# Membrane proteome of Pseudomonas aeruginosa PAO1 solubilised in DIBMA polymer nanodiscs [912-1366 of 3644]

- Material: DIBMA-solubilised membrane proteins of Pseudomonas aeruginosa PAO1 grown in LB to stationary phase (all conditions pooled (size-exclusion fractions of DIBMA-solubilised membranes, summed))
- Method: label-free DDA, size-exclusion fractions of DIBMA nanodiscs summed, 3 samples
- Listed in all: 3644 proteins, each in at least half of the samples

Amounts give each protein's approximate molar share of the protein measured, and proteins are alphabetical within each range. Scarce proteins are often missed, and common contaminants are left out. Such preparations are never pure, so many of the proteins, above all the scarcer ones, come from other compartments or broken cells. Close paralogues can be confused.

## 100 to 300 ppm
Gene or accession,Name
amiE,Aliphatic amidase
aprD,Alkaline protease secretion ATP-binding protein AprD
aprE,Alkaline protease secretion protein AprE
bauA,Beta-alanine--pyruvate aminotransferase
coq7,3-demethoxyubiquinol 3-hydroxylase
darP,Dual-action ribosomal maturation protein DarP
dcd,dCTP deaminase
dsbD1,Thiol:disulfide interchange protein DsbD 1
fabH,Beta-ketoacyl-[acyl-carrier-protein] synthase III
fliA,RNA polymerase sigma factor FliA
folD,Bifunctional protein FolD
fumC2,Fumarate hydratase class II 2
fusB,Elongation factor G 2
glmS,Glutamine--fructose-6-phosphate aminotransferase [isomerizing]
glmU,Bifunctional protein GlmU
gor,Glutathione reductase
hemC,Porphobilinogen deaminase
hemE,Uroporphyrinogen decarboxylase
hflD,High frequency lysogenization protein HflD homolog
hisA,1-(5-phosphoribosyl)-5-[(5-phosphoribosylamino)methylideneamino] imidazole-4-carboxamide isomerase
hisF2,Putative imidazole glycerol phosphate synthase subunit hisF2
hisH2,Imidazole glycerol phosphate synthase subunit HisH 2
murG,UDP-N-acetylglucosamine--N-acetylmuramyl-(pentapeptide) pyrophosphoryl-undecaprenol N-acetylglucosamine transferase
nosZ,Nitrous-oxide reductase
nrdR,Transcriptional repressor NrdR
PA0078,
PA0177,probable purine-binding chemotaxis protein
PA0195,"putative NAD(P) transhydrogenase, subunit alpha part 1"
PA0413,component of chemotactic signal transduction system
PA0415,probable chemotaxis protein
PA0462,hypothetical protein
PA0587,conserved hypothetical protein
PA0607,ribulose-phosphate 3-epimerase
PA0653,conserved hypothetical protein
PA0937,conserved hypothetical protein
PA1033,probable glutathione S-transferase
PA1293,hypothetical protein
PA1442,conserved hypothetical protein
PA1465,hypothetical protein
PA1470,probable short-chain dehydrogenase
PA1530,hypothetical protein
PA1623,conserved hypothetical protein
PA1742,Glutamine amidotransferase class I
PA1828,probable short-chain dehydrogenase
PA1832,probable protease
PA1857,conserved hypothetical protein
PA1941,hypothetical protein
PA1950,ribokinase
PA2003,3-hydroxybutyrate dehydrogenase
PA2231,
PA2491,
PA2592,Putrescine/agmatine-binding protein
PA2965,beta-ketoacyl-acyl carrier protein synthase II
PA2971,conserved hypothetical protein
PA2982,conserved hypothetical protein
PA3093,hypothetical protein
PA3147,probable glycosyl transferase WbpJ
PA3208,conserved hypothetical protein
PA3234,probable sodium:solute symporter
PA3289,hypothetical protein
PA3330,probable short chain dehydrogenase
PA3331,cytochrome P450
PA3418,leucine dehydrogenase
PA3465,conserved hypothetical protein
PA3819,conserved hypothetical protein
PA3972,probable acyl-CoA dehydrogenase
PA3975,phosphomethylpyrimidine kinase
PA3981,conserved hypothetical protein
PA4017,conserved hypothetical protein
PA4090,hypothetical protein
PA4129,hypothetical protein
PA4199,probable acyl-CoA dehydrogenase
PA4216,probable pyridoxamine 5-phosphate oxidase
PA4278,hypothetical protein
PA4292,probable phosphate transporter
PA4308,conserved hypothetical protein
PA4358,
PA4416,"UDP-N-acetylmuramoylalanyl-D-glutamyl-2, 6-diaminopimelate--D-alanyl-D-alanyl ligase"
PA4472,PmbA protein
PA4480,rod shape-determining protein MreC
PA4571,probable cytochrome c
PA4576,probable ATP-dependent protease
PA4636,hypothetical protein
PA4645,probable purine/pyrimidine phosphoribosyl transferase
PA4696,acetolactate synthase large subunit
PA4778,Uncharacterized HTH-type transcriptional regulator PA4778
PA4915,probable chemotaxis transducer
PA4916,Nudix-related transcriptional regulator NrtR
PA5152,probable ATP-binding component of ABC transporter
PA5229,conserved hypothetical protein
PA5317,probable binding protein component of ABC dipeptide transporter
PA5330,hypothetical protein
PA5344,
PA5527,hypothetical protein
panC,Pantothenate synthetase
pepA,Cytosol aminopeptidase
pheT,Phenylalanine--tRNA ligase beta subunit
pigA,Heme oxygenase PigA
pilD,Prepilin leader peptidase/N-methyltransferase
pilQ,Fimbrial assembly protein PilQ
prmB,Ribosomal protein uL3 glutamine methyltransferase
purH,Bifunctional purine biosynthesis protein PurH
pvdA,L-ornithine N(5)-monooxygenase
pyrC',Dihydroorotase-like protein
pyrR,Bifunctional protein PyrR
rlmB,23S rRNA (guanosine-2'-O-)-methyltransferase RlmB
rpiA,Ribose-5-phosphate isomerase A
surE,5'-nucleotidase SurE
tesA,Esterase TesA
xpt,Xanthine phosphoribosyltransferase

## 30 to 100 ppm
Gene or accession,Description
ackA,Acetate kinase
aguA,Agmatine deiminase
algQ,Transcriptional regulatory protein AlgQ
alkT,Rubredoxin-NAD(+) reductase
ambE,AMB antimetabolite synthetase AmbE
apeB,Probable M18 family aminopeptidase 2
aroC,Chorismate synthase
astA,Arginine N-succinyltransferase subunit alpha
astE,Succinylglutamate desuccinylase
bfrB,Bacterioferritin BfrB
braE,High-affinity branched-chain amino acid transport system permease protein BraE
clpS,ATP-dependent Clp protease adapter protein ClpS
cobW,Zinc chaperone CobW
cynS,Cyanate hydratase
cysM,Cysteine synthase B
cysZ,Sulfate transporter CysZ
dctA2,C4-dicarboxylate transport protein 2
ddlB,D-alanine--D-alanine ligase B
der,GTPase Der
dnaA,Chromosomal replication initiator protein DnaA
dut,Deoxyuridine 5'-triphosphate nucleotidohydrolase
eda,2-dehydro-3-deoxy-phosphogluconate aldolase
engB,Probable GTP-binding protein EngB
fabI,Enoyl-[acyl-carrier-protein] reductase [NADH] FabI
fimL,Scaffold protein FimL
fleN,Antiactivator FleN
fliG,Flagellar motor switch protein FliG
fliM,Flagellar motor switch protein FliM
fliS,Flagellar secretion chaperone FliSB
folE2,GTP cyclohydrolase 1 2
gbuA,Guanidinobutyrase
ggt,Glutathione hydrolase proenzyme
glpK2,Glycerol kinase 2
gmhA,Phosphoheptose isomerase
gmk,Guanylate kinase
gpsA,Glycerol-3-phosphate dehydrogenase [NAD(P)+]
gshA,Glutamate--cysteine ligase
hcnC,Hydrogen cyanide synthase subunit HcnC
hcpA,Major exported protein
hemF,Oxygen-dependent coproporphyrinogen-III oxidase
hemH,Ferrochelatase
hisB,Imidazoleglycerol-phosphate dehydratase
hisE,Phosphoribosyl-ATP pyrophosphatase
hisZ,ATP phosphoribosyltransferase regulatory subunit
hldE,Bifunctional protein HldE
hutC,Histidine utilization repressor
hutG,N-formylglutamate deformylase
inh,Proteinase inhibitor
ispF,"2-C-methyl-D-erythritol 2,4-cyclodiphosphate synthase"
kdsB,3-deoxy-manno-octulosonate cytidylyltransferase
kynB,Kynurenine formamidase
lasR,Transcriptional activator protein LasR
ldcA,Lysine decarboxylase LdcA
lepA,Elongation factor 4
leuA,2-isopropylmalate synthase
leuD,3-isopropylmalate dehydratase small subunit
lgt,Phosphatidylglycerol--prolipoprotein diacylglyceryl transferase
lipA,Lipoyl synthase
liuE,3-hydroxy-3-isohexenylglutaryl-CoA/hydroxy-methylglutaryl-CoA lyase
lolB,Outer-membrane lipoprotein LolB
lpxD,UDP-3-O-acylglucosamine N-acyltransferase
lysA,Diaminopimelate decarboxylase
mcpK,Methyl-accepting chemotaxis protein McpK
metXS,Homoserine O-succinyltransferase
metZ,O-succinylhomoserine sulfhydrylase
mexB,Multidrug resistance protein MexB
mnmA,tRNA-specific 2-thiouridylase MnmA
moaC,Cyclic pyranopterin monophosphate synthase
mtnC,Enolase-phosphatase E1
murE,"UDP-N-acetylmuramoyl-L-alanyl-D-glutamate--2,6-diaminopimelate ligase"
nadC,Nicotinate-nucleotide pyrophosphorylase [carboxylating]
nagZ,Beta-hexosaminidase
nhaP,Na(+)/H(+) antiporter NhaP
norB,Nitric oxide reductase subunit B
nqrB,Na(+)-translocating NADH-quinone reductase subunit B
nuoA2,NADH-quinone oxidoreductase subunit A 2
nuoH,NADH-quinone oxidoreductase subunit H
nusB,Transcription antitermination protein NusB
obg,GTPase Obg
PA0016,potassium uptake protein TrkA
PA0064,hypothetical protein
PA0076,
PA0127,hypothetical protein
PA0156,"Resistance-Nodulation-Cell Division (RND) triclosan efflux membrane fusion protein, TriA"
PA0157,"Resistance-Nodulation-Cell Division (RND) triclosan efflux membrane fusion protein, TriB"
PA0165,hypothetical protein
PA0269,conserved hypothetical protein
PA0284,hypothetical protein
PA0303,polyamine transport protein PotH
PA0304,polyamine transport protein PotI
PA0313,L-cysteine transporter of ABC system YecS
PA0318,conserved hypothetical protein
PA0331,"threonine dehydratase, biosynthetic"
PA0335,Histidinol-phosphatase
PA0355,protease PfpI
PA0387,dITP/XTP pyrophosphatase
PA0460,hypothetical protein
PA0473,probable glutathione S-transferase
PA0558,conserved hypothetical protein
PA0592,"rRNA (adenine-N6,N6)-dimethyltransferase"
PA0605,
PA0656,probable HIT family protein
PA0665,conserved hypothetical protein
PA0705,"alpha-1,6-rhamnosyltransferase MigA"
PA0759,conserved hypothetical protein
PA0778,inhibitor of cysteine peptidase
PA0783,sodium/proline symporter PutP
PA0792,propionate catabolic protein PrpD
PA0793,hypothetical protein
PA0837,peptidyl-prolyl cis-trans isomerase SlyD
PA0889,arginine/ornithine transport protein AotQ
PA0928,sensor/response regulator hybrid
PA0949,NAD(P)H dehydrogenase (quinone)
PA0955,hypothetical protein
PA1009,hypothetical protein
PA1034,hypothetical protein
PA1069,hypothetical protein
PA1122,putative peptide deformylase
PA1123,hypothetical protein
PA1127,probable oxidoreductase
PA1140,conserved hypothetical protein
PA1166,hypothetical protein
PA1170,conserved hypothetical protein
PA1228,hypothetical protein
PA1358,hypothetical protein
PA1433,conserved hypothetical protein
PA1440,hypothetical protein
PA1460,
PA1461,
PA1618,Putative esterase PA1618
PA1624,Uncharacterized protein PA1624
PA1655,probable glutathione S-transferase
PA1657,
PA1677,conserved hypothetical protein
PA1748,probable enoyl-CoA hydratase/isomerase
PA1768,hypothetical protein
PA1774,CrfX protein
PA1807,
PA1808,
PA1809,
PA1821,probable enoyl-CoA hydratase/isomerase
PA1825,hypothetical protein
PA1838,sulfite reductase
PA1969,hypothetical protein
PA2080,kynureninase KynU
PA2114,probable major facilitator superfamily (MFS) transporter
PA2119,alcohol dehydrogenase (Zn-dependent)
PA2199,probable dehydrogenase
PA2204,putative binding protein component of ABC transporter
PA2222,hypothetical protein
PA2223,hypothetical protein
PA2233,
PA2236,
PA2264,conserved hypothetical protein
PA2265,gluconate dehydrogenase
PA2266,probable cytochrome c precursor
PA2323,
PA2329,probable ATP-binding component of ABC transporter
PA2433,hypothetical protein
PA2528,
PA2540,conserved hypothetical protein
PA2545,exodeoxyribonuclease III
PA2562,hypothetical protein
PA2565,hypothetical protein
PA2607,conserved hypothetical protein
PA2631,probable acetyl transferase
PA2705,hypothetical protein
PA2717,chloroperoxidase precursor
PA2735,type I HsdM methyltransferase
PA2737,conserved hypothetical protein
PA2764,hypothetical protein
PA2765,hypothetical protein
PA2770,Uncharacterized isomerase PA2770
PA2797,hypothetical protein
PA2812,probable ATP-binding component of ABC transporter
PA2823,conserved hypothetical protein
PA2828,probable aminotransferase
PA2831,conserved hypothetical protein
PA2850,organic hydroperoxide resistance protein
PA2857,probable ATP-binding component of ABC transporter
PA2957,probable transcriptional regulator
PA2960,type 4 fimbrial biogenesis protein PilZ
PA2963,conserved hypothetical protein
PA2986,lipoprotein localization protein LolC
PA2988,lipoprotein localization protein LolE
PA3004,S-methyl-5'-thioinosine phosphorylase
PA3010,hypothetical protein
PA3020,probable soluble lytic transglycosylase
PA3029,molybdopterin biosynthetic protein B2
PA3047,probable D-alanyl-D-alanine carboxypeptidase
PA3070,conserved hypothetical protein
PA3149,probable glycosyltransferase WbpH
PA3173,probable short-chain dehydrogenase
PA3189,probable permease of ABC sugar transporter
PA3211,probable permease of ABC transporter
PA3212,probable ATP-binding component of ABC transporter
PA3225,transcriptional regulator
PA3226,probable hydrolase
PA3228,probable ATP-binding/permease fusion ABC transporter
PA3267,hypothetical protein
PA3304,conserved hypothetical protein
PA3352,hypothetical protein
PA3356,Glutamylpolyamine synthetase
PA3415,probable dihydrolipoamide acetyltransferase
PA3417,"probable pyruvate dehydrogenase E1 component, alpha subunit"
PA3455,Polyphosphate:AMP phosphotransferase
PA3458,probable transcriptional regulator
PA3466,probable ATP-dependent RNA helicase
PA3538,probable ATP-binding component of ABC transporter
PA3575,hypothetical protein
PA3602,conserved hypothetical protein
PA3604,response regulator ErdR
PA3641,probable amino acid permease
PA3672,probable ATP-binding component of ABC transporter
PA3688,hypothetical protein
PA3697,hypothetical protein
PA3698,hypothetical protein
PA3699,probable transcriptional regulator
PA3709,probable major facilitator superfamily (MFS) transporter
PA3730,hypothetical protein
PA3746,signal recognition particle protein Ffh
PA3768,probable metallo-oxidoreductase
PA3793,hypothetical protein
PA3808,Uncharacterized protein PA3808
PA3812,probable iron-binding protein IscA
PA3827,Lipopolysaccharide export system permease protein LptG
PA3846,hypothetical protein
PA3856,hypothetical protein
PA3858,probable amino acid-binding protein
PA3865.1,pyocin S4 immunity protein
PA3925,probable acyl-CoA thiolase
PA3934,conserved hypothetical protein
PA3983,conserved hypothetical protein
PA3998,UPF0250 protein PA3998
PA4011,hypothetical protein
PA4026,probable acetyltransferase
PA4029,conserved hypothetical protein
PA4055,riboflavin synthase alpha chain
PA4132,
PA4163,hypothetical protein
PA4218,
PA4233,probable major facilitator superfamily (MFS) transporter
PA4314,formyltetrahydrofolate deformylase
PA4388,hypothetical protein
PA4427,stringent starvation protein B
PA4434,probable oxidoreductase
PA4440,hypothetical protein
PA4465,Nucleotide-binding protein PA4465
PA4487,
PA4500,Dipeptide-binding protein
PA4519,ornithine decarboxylase
PA4520,probable chemotaxis transducer
PA4533,hypothetical protein
PA4538,NADH dehydrogenase
PA4550,type 4 fimbrial biogenesis protein FimU
PA4606,conserved hypothetical protein
PA4610,hypothetical protein
PA4656,conserved hypothetical protein
PA4676,probable carbonic anhydrase
PA4697,hypothetical protein
PA4700,penicillin-binding protein 1B
PA4708,"Heme-transport protein, PhuT"
PA4726,two-component response regulator CbrB
PA4750,dihydropteroate synthase
PA4785,probable acyl-CoA thiolase
PA4812,"formate dehydrogenase-O, major subunit"
PA4831,probable transcriptional regulator
PA4851,hypothetical protein
PA4856,RetS (Regulator of Exopolysaccharide and Type III Secretion)
PA4872,Oxaloacetate decarboxylase
PA4923,Cytokinin riboside 5'-monophosphate phosphoribohydrolase
PA4925,conserved hypothetical protein
PA4953,chemotaxis protein MotB
PA4954,chemotaxis protein MotA
PA4998,conserved hypothetical protein
PA5025,homocysteine synthase
PA5052,hypothetical protein
PA5064,hypothetical protein
PA5080,prolyl aminopeptidase
PA5113,hypothetical protein
PA5133,conserved hypothetical protein
PA5154,probable permease of ABC transporter
PA5176,conserved hypothetical protein
PA5190,NAD(P)H quinone oxidoreductase
PA5195,probable heat shock protein
PA5198,Murein tetrapeptide carboxypeptidase
PA5199,
PA5201,conserved hypothetical protein
PA5210,probable secretion pathway ATPase
PA5221,probable FAD-dependent monooxygenase
PA5231,probable ATP-binding/permease fusion ABC transporter
PA5269,hypothetical protein
PA5301,
PA5308,leucine-responsive regulatory protein
PA5313,Transaminase
PA5340,hypothetical protein
PA5364,probable two-component response regulator
PA5376,
PA5378,
PA5436,probable biotin carboxylase subunit of a transcarboxylase
PA5502,hypothetical protein
PA5545,putative glutamate/glutamine-binding protein
pagL,Lipid A deacylase PagL
parC,DNA topoisomerase 4 subunit A
pchA,Salicylate biosynthesis isochorismate synthase
pdxJ,Pyridoxine 5'-phosphate synthase
pgl,6-phosphogluconolactonase
phoP,Two-component response regulator PhoP
phzB1,Phenazine biosynthesis protein PhzB1
pilB,Type IV pilus assembly ATPase PilB
pilI,Protein PilI
pilT,Type IV pilus retractation ATPase PilT
pilU,Type IV pilus ATPase PilU
pncB1,Nicotinate phosphoribosyltransferase 1
proC,Pyrroline-5-carboxylate reductase
pstB,Phosphate import ATP-binding protein PstB
pta,Phosphate acetyltransferase
ptsH,Phosphocarrier protein HPr
purK,N5-carboxyaminoimidazole ribonucleotide synthase
purT,Formate-dependent phosphoribosylglycinamide formyltransferase
pyrF,Orotidine 5'-phosphate decarboxylase
rapA,RNA polymerase-associated protein RapA
rhdA,Thiosulfate sulfurtransferase
rhlR,HTH-type quorum-sensing regulator RhlR
rluB,Ribosomal large subunit pseudouridine synthase B
rpoN,RNA polymerase sigma-54 factor
rpoZ,DNA-directed RNA polymerase subunit omega
rsmH,Ribosomal RNA small subunit methyltransferase H
sodA,Superoxide dismutase [Mn]
speA,Biosynthetic arginine decarboxylase
speE1,Polyamine aminopropyltransferase 1
tatB,Sec-independent protein translocase protein TatB
tonB,Protein TonB
topA,DNA topoisomerase 1
tpiA,Triosephosphate isomerase
trmB,tRNA (guanine-N(7)-)-methyltransferase
trpA,Tryptophan synthase alpha chain
trpC,Indole-3-glycerol phosphate synthase
tsi6,Immune protein Tsi6
tssM1,Type VI secretion system component TssM1
uvrA,UvrABC system protein A
xcpS,Type II secretion system protein F
xcpY,Type II secretion system protein L
xcpZ,Type II secretion system protein M
xseB,Exodeoxyribonuclease 7 small subunit